# Canis lupus PAPSS1 3'-phosphoadenosine-5'-phosphosulfate synthase

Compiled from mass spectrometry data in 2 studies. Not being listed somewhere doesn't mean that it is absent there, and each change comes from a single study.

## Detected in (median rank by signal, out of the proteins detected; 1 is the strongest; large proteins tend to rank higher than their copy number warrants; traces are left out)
* SI-6 cells (Canis lupus familiaris with Influenza A virus): no. 520 of 1300 (1 study)
* MDCK cells (Canis lupus familiaris with Influenza A virus): no. 610 of 1300 (1 study)
* endothelial colony-forming cells: no. 2000 of 7200 (1 study)